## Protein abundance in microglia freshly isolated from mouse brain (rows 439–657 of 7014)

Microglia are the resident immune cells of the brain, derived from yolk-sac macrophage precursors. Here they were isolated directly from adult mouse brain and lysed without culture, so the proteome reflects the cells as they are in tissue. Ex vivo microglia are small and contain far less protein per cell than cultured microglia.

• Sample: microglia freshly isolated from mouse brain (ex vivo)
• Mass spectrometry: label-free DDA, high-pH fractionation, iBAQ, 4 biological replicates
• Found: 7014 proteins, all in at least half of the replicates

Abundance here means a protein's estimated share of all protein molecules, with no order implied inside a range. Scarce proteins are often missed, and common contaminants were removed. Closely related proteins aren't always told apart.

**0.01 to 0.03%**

| gene name | protein id | name |
| --- | --- | --- |
| Acaa2 | Q8BWT1 | 3-ketoacyl-CoA thiolase, mitochondrial |
| Acadl | P51174 | Long-chain specific acyl-CoA dehydrogenase, mitochondrial |
| Acads | Q07417 | Short-chain specific acyl-CoA dehydrogenase, mitochondrial |
| Ak1 | Q9R0Y5 | Adenylate kinase isoenzyme 1 |
| Aldh2 | P47738 | Aldehyde dehydrogenase, mitochondrial |
| Aldh9a1 | Q9JLJ2 | 4-trimethylaminobutyraldehyde dehydrogenase |
| Anp32e | P97822 | Acidic leucine-rich nuclear phosphoprotein 32 family member E |
| Anxa11 | P97384 | Annexin A11 |
| Arf4 | P61750 | ADP-ribosylation factor 4 |
| Arl8a | Q8VEH3 | ADP-ribosylation factor-like protein 8A |
| Atp1b1 | P14094 | Sodium/potassium-transporting ATPase subunit beta-1 |
| Atp5f1d | Q9D3D9 | ATP synthase F(1) complex subunit delta, mitochondrial |
| Atp5if1 | O35143 | ATPase inhibitor, mitochondrial |
| Atp5mg | Q9CPQ8 | ATP synthase F(0) complex subunit g, mitochondrial |
| Atp5pb | Q9CQQ7 | ATP synthase peripheral stalk subunit b, mitochondrial |
| Bcap31 | Q61335 | B-cell receptor-associated protein 31 |
| Blvra | Q9CY64 | Biliverdin reductase A |
| Calu | O35887 | Calumenin |
| Cat | P24270 | Catalase |
| Cct2 | P80314 | T-complex protein 1 subunit beta |
| Cct8 | P42932 | T-complex protein 1 subunit theta |
| Cd68 | P31996 | Macrosialin |
| Chmp1b1 | Q99LU0 | Charged multivesicular body protein 1B1 |
| Chmp4b | Q9D8B3 | Charged multivesicular body protein 4b |
| Cldn11 | Q60771 | Claudin-11 |
| Comt | O88587 | Catechol O-methyltransferase |
| Cox4i1 | P19783 | Cytochrome c oxidase subunit 4 isoform 1, mitochondrial |
| Cox6b1 | P56391 | Cytochrome c oxidase subunit 6B1 |
| Cpsf6 | Q6NVF9 | Cleavage and polyadenylation specificity factor subunit 6 |
| Csrp1 | P97315 | Cysteine and glycine-rich protein 1 |
| Ctbp1 | O88712 | C-terminal-binding protein 1 |
| Cwc15 | Q9JHS9 | Spliceosome-associated protein CWC15 homolog |
| Cyb5a | P56395 | Cytochrome b5 |
| Cyb5r3 | Q9DCN2 | NADH-cytochrome b5 reductase 3 |
| Cybc1 | Q3TYS2 | Cytochrome b-245 chaperone 1 |
| Cyc1 | Q9D0M3 | Cytochrome c1, heme protein, mitochondrial |
| D8Ertd738e | Q8R1F0 | Leydig cell tumor 10 kDa protein homolog |
| Dbnl | Q62418 | Drebrin-like protein |
| Dcxr | Q91X52 | L-xylulose reductase |
| Ddost | O54734 | Dolichyl-diphosphooligosaccharide--protein glycosyltransferase 48 kDa subunit |
| Ddt | O35215 | D-dopachrome decarboxylase |
| Ddx17 | Q501J6 | Probable ATP-dependent RNA helicase DDX17 |
| Dhx15 | O35286 | ATP-dependent RNA helicase DHX15 |
| Dock2 | Q8C3J5 | Dedicator of cytokinesis protein 2 |
| Drap1 | Q9D6N5 | Dr1-associated corepressor |
| Dusp3 | Q9D7X3 | Dual specificity protein phosphatase 3 |
| Ebp | P70245 | 3-beta-hydroxysteroid-Delta(8),Delta(7)-isomerase |
| Edf1 | Q9JMG1 | Endothelial differentiation-related factor 1 |
| Eef1g | Q9D8N0 | Elongation factor 1-gamma |
| Eftud2 | O08810 | 116 kDa U5 small nuclear ribonucleoprotein component |
| Eif2s3x | Q9Z0N1 | Eukaryotic translation initiation factor 2 subunit 3, X-linked |
| Eif4a1 | P60843 | Eukaryotic initiation factor 4A-I |
| Eloc | P83940 | Elongin-C |
| Erlin2 | Q8BFZ9 | Erlin-2 |
| Erp29 | P57759 | Endoplasmic reticulum resident protein 29 |
| Esd | Q9R0P3 | S-formylglutathione hydrolase |
| Etfa | Q99LC5 | Electron transfer flavoprotein subunit alpha, mitochondrial |
| Etfb | Q9DCW4 | Electron transfer flavoprotein subunit beta |
| Ewsr1 | Q61545 | RNA-binding protein EWS |
| Fermt3 | Q8K1B8 | Fermitin family homolog 3 |
| Fis1 | Q9CQ92 | Mitochondrial fission 1 protein |
| Fkbp2 | P45878 | Peptidyl-prolyl cis-trans isomerase FKBP2 |
| Fubp1 | Q91WJ8 | Far upstream element-binding protein 1 |
| Gatd3 | Q9D172 | Glutamine amidotransferase-like class 1 domain-containing protein 3, mitochondrial |
| Gja1 | P23242 | Gap junction alpha-1 protein |
| Glod4 | Q9CPV4 | Glyoxalase domain-containing protein 4 |
| Gmfg | Q9ERL7 | Glia maturation factor gamma |
| Gmpr2 | Q99L27 | GMP reductase 2 |
| Gnb2 | P62880 | Guanine nucleotide-binding protein G(I)/G(S)/G(T) subunit beta-2 |
| Gnpda1 | O88958 | Glucosamine-6-phosphate deaminase 1 |
| Got1 | P05201 | Aspartate aminotransferase, cytoplasmic |
| Got2 | P05202 | Aspartate aminotransferase, mitochondrial |
| Grb2 | Q60631 | Growth factor receptor-bound protein 2 |
| Gstm2 | P15626 | Glutathione S-transferase Mu 2 |
| H2bc7/Hist1h2bp/H2bc12/… | P10853 | Histone H2B type 1-F/J/L |
| Hdac1 | O09106 | Histone deacetylase 1 |
| Hint1 | P70349 | Adenosine 5'-monophosphoramidase HINT1 |
| Hk2 | O08528 | Hexokinase-2 |
| Hprt1 | P00493 | Hypoxanthine-guanine phosphoribosyltransferase |
| Hsd17b11 | Q9EQ06 | Estradiol 17-beta-dehydrogenase 11 |
| Hsd17b4 | P51660 | Peroxisomal multifunctional enzyme type 2 |
| Hspa4 | Q61316 | Heat shock 70 kDa protein 4 |
| Hspa9 | P38647 | Stress-70 protein, mitochondrial |
| Idh1 | O88844 | Isocitrate dehydrogenase [NADP] cytoplasmic |
| Ilf2 | Q9CXY6 | Interleukin enhancer-binding factor 2 |
| Ilf3 | Q9Z1X4 | Interleukin enhancer-binding factor 3 |
| Itgam | P05555 | Integrin alpha-M |
| Itgb2 | P11835 | Integrin beta-2 |
| Lamp1 | P11438 | Lysosome-associated membrane glycoprotein 1 |
| Lap3 | Q9CPY7 | Cytosol aminopeptidase |
| Lgals9 | O08573 | Galectin-9 |
| Lgmn | O89017 | Legumain |
| Lmna | P48678 | Prelamin-A/C |
| Lsm4 | Q9QXA5 | U6 snRNA-associated Sm-like protein LSm4 |
| Lsm8 | Q6ZWM4 | U6 snRNA-associated Sm-like protein LSm8 |
| Lta4h | P24527 | Leukotriene A-4 hydrolase |
| Ltc4s | Q60860 | Leukotriene C4 synthase |
| Magoh/Magohb | P61327 | Protein mago nashi homolog |
| Mtarc2 | Q922Q1 | Mitochondrial amidoxime reducing component 2 |
| Mtdh | Q80WJ7 | Protein LYRIC |
| Mydgf | Q9CPT4 | Myeloid-derived growth factor |
| Myl6 | Q60605 | Myosin light polypeptide 6 |
| Naca | Q60817 | Nascent polypeptide-associated complex subunit alpha |
| Nckap1l | Q8K1X4 | Nck-associated protein 1-like |
| Ndufa8 | Q9DCJ5 | NADH dehydrogenase [ubiquinone] 1 alpha subcomplex subunit 8 |
| Nop10 | Q9CQS2 | H/ACA ribonucleoprotein complex subunit 3 |
| Nop58 | Q6DFW4 | Nucleolar protein 58 |
| Nsfl1c | Q9CZ44 | NSFL1 cofactor p47 |
| Ostf1 | Q62422 | Osteoclast-stimulating factor 1 |
| Otub1 | Q7TQI3 | Ubiquitin thioesterase OTUB1 |
| Oxct1 | Q9D0K2 | Succinyl-CoA:3-ketoacid coenzyme A transferase 1, mitochondrial |
| Pabpc1 | P29341 | Polyadenylate-binding protein 1 |
| Pacsin2 | Q9WVE8 | Protein kinase C and casein kinase substrate in neurons protein 2 |
| Parp1 | P11103 | Poly [ADP-ribose] polymerase 1 |
| Pdia4 | P08003 | Protein disulfide-isomerase A4 |
| Pdia6 | Q922R8 | Protein disulfide-isomerase A6 |
| Pdxk | Q8K183 | Pyridoxal kinase |
| Phb2 | O35129 | Prohibitin-2 |
| Phf5a | P83870 | PHD finger-like domain-containing protein 5A |
| Phpt1 | Q9DAK9 | 14 kDa phosphohistidine phosphatase |
| Pip4k2a | O70172 | Phosphatidylinositol 5-phosphate 4-kinase type-2 alpha |
| Pld4 | Q8BG07 | 5'-3' exonuclease PLD4 |
| Pon3 | Q62087 | Serum paraoxonase/lactonase 3 |
| Prdx4 | O08807 | Peroxiredoxin-4 |
| Prkcsh | O08795 | Glucosidase 2 subunit beta |
| Prmt1 | Q9JIF0 | Protein arginine N-methyltransferase 1 |
| Prps2 | Q9CS42 | Ribose-phosphate pyrophosphokinase 2 |
| Psmb10 | O35955 | Proteasome subunit beta type-10 |
| Psmb2 | Q9R1P3 | Proteasome subunit beta type-2 |
| Psmb4 | P99026 | Proteasome subunit beta type-4 |
| Psmb6 | Q60692 | Proteasome subunit beta type-6 |
| Psmb7 | P70195 | Proteasome subunit beta type-7 |
| Psmb8 | P28063 | Proteasome subunit beta type-8 |
| Psmd4 | O35226 | 26S proteasome non-ATPase regulatory subunit 4 |
| Puf60 | Q3UEB3 | Poly(U)-binding-splicing factor PUF60 |
| Q91V76 | Q91V76 | Ester hydrolase C11orf54 homolog |
| Qdpr | Q8BVI4 | Dihydropteridine reductase |
| Rab2a | P53994 | Ras-related protein Rab-2A |
| Rac2 | Q05144 | Ras-related C3 botulinum toxin substrate 2 |
| Rbbp4 | Q60972 | Histone-binding protein RBBP4 |
| Rbm39 | Q8VH51 | RNA-binding protein 39 |
| Rbm8a | Q9CWZ3 | RNA-binding protein 8A |
| Reep5 | Q60870 | Receptor expression-enhancing protein 5 |
| Rer1 | Q9CQU3 | Protein RER1 |
| Rpl15 | Q9CZM2 | Large ribosomal subunit protein eL15 |
| Rplp2 | P99027 | Large ribosomal subunit protein P2 |
| Rps15 | P62843 | Small ribosomal subunit protein uS19 |
| Rps24 | P62849 | Small ribosomal subunit protein eS24 |
| Rps27l | Q6ZWY3 | Small ribosomal subunit protein eS27-like |
| Rps6ka1 | P18653 | Ribosomal protein S6 kinase alpha-1 |
| Rrbp1 | Q99PL5 | Ribosome-binding protein 1 |
| Rtcb | Q99LF4 | RNA-splicing ligase RtcB homolog |
| Ruvbl2 | Q9WTM5 | RuvB-like 2 |
| Sae1 | Q9R1T2 | SUMO-activating enzyme subunit 1 |
| Sbds | P70122 | Ribosome maturation protein SBDS |
| Sdha | Q8K2B3 | Succinate dehydrogenase [ubiquinone] flavoprotein subunit, mitochondrial |
| Sec22b | O08547 | Vesicle-trafficking protein SEC22b |
| Sec61a1 | P61620 | Protein transport protein Sec61 subunit alpha isoform 1 |
| Sec61b | Q9CQS8 | Protein transport protein Sec61 subunit beta |
| Serbp1 | Q9CY58 | SERPINE1 mRNA-binding protein 1 |
| Sf1 | Q64213 | Splicing factor 1 |
| Sf3a1 | Q8K4Z5 | Splicing factor 3A subunit 1 |
| Sf3a2 | Q62203 | Splicing factor 3A subunit 2 |
| Sf3b1 | Q99NB9 | Splicing factor 3B subunit 1 |
| Sf3b2 | Q3UJB0 | Splicing factor 3B subunit 2 |
| Sf3b3 | Q921M3 | Splicing factor 3B subunit 3 |
| Sgpl1 | Q8R0X7 | Sphingosine-1-phosphate lyase 1 |
| Slc25a11 | Q9CR62 | Mitochondrial 2-oxoglutarate/malate carrier protein |
| Slc25a4 | P48962 | ADP/ATP translocase 1 |
| Smap | Q9R0P4 | Small acidic protein |
| Smarcc2 | Q6PDG5 | SWI/SNF complex subunit SMARCC2 |
| Smc1a | Q9CU62 | Structural maintenance of chromosomes protein 1A |
| Smc3 | Q9CW03 | Structural maintenance of chromosomes protein 3 |
| Snd1 | Q78PY7 | Staphylococcal nuclease domain-containing protein 1 |
| Snrnp40 | Q6PE01 | U5 small nuclear ribonucleoprotein 40 kDa protein |
| Snrpb2 | Q9CQI7 | U2 small nuclear ribonucleoprotein B'' |
| Snrpc | Q62241 | U1 small nuclear ribonucleoprotein C |
| Snrpf | P62307 | Small nuclear ribonucleoprotein F |
| Sparc | P07214 | SPARC |
| Spcs2 | Q9CYN2 | Signal peptidase complex subunit 2 |
| Spcs3 | Q6ZWQ7 | Signal peptidase complex subunit 3 |
| Spr | Q64105 | Sepiapterin reductase |
| Sqor | Q9R112 | Sulfide:quinone oxidoreductase, mitochondrial |
| Srrt | Q99MR6 | Serrate RNA effector molecule homolog |
| Srsf10 | Q9R0U0 | Serine/arginine-rich splicing factor 10 |
| Ssr4 | Q62186 | Translocon-associated protein subunit delta |
| Sting1 | Q3TBT3 | Stimulator of interferon genes protein |
| Suclg1 | Q9WUM5 | Succinate--CoA ligase [ADP/GDP-forming] subunit alpha, mitochondrial |
| Sumo3 | Q9Z172 | Small ubiquitin-related modifier 3 |
| Sun2 | Q8BJS4 | SUN domain-containing protein 2 |
| Sypl1 | O09117 | Synaptophysin-like protein 1 |
| Taf15 | Q8BQ46 | TAF15 RNA polymerase II, TATA box binding protein (TBP)-associated factor |
| Tagln | P37804 | Transgelin |
| Tagln2 | Q9WVA4 | Transgelin-2 |
| Tcea1 | P10711 | Transcription elongation factor A protein 1 |
| Tcp1 | P11983 | T-complex protein 1 subunit alpha |
| Tecr | Q9CY27 | Very-long-chain enoyl-CoA reductase |
| Thrap3 | Q569Z6 | Thyroid hormone receptor-associated protein 3 |
| Tln1 | P26039 | Talin-1 |
| Tmem119 | Q8R138 | Transmembrane protein 119 |
| Tmpo | Q61033 | Lamina-associated polypeptide 2, isoforms alpha/zeta |
| Tnfaip8l2 | Q9D8Y7 | Tumor necrosis factor alpha-induced protein 8-like protein 2 |
| Tor1aip1 | Q921T2 | Torsin-1A-interacting protein 1 |
| Tpd52 | Q62393 | Tumor protein D52 |
| Tppp | Q7TQD2 | Tubulin polymerization-promoting protein |
| Tpt1 | P63028 | Translationally-controlled tumor protein |
| Tsn | Q62348 | Translin |
| Twf2 | Q9Z0P5 | Twinfilin-2 |
| Uba2 | Q9Z1F9 | SUMO-activating enzyme subunit 2 |
| Ube2d2 | P62838 | Ubiquitin-conjugating enzyme E2 D2 |
| Ugt1a7 | Q6ZQM8 | UDP-glucuronosyltransferase 1A7 |
| Uqcrb | Q9D855 | Cytochrome b-c1 complex subunit 7 |
| Uqcrc1 | Q9CZ13 | Cytochrome b-c1 complex subunit 1, mitochondrial |
| Uqcrq | Q9CQ69 | Cytochrome b-c1 complex subunit 8 |
| Vdac3 | Q60931 | Non-selective voltage-gated ion channel VDAC3 |
| Vps29 | Q9QZ88 | Vacuolar protein sorting-associated protein 29 |
| Ykt6 | Q9CQW1 | Synaptobrevin homolog YKT6 |
| Znf22 | Q9ERU3 | Zinc finger protein 22 |
| Znf706 | Q9D115 | Zinc finger protein 706 |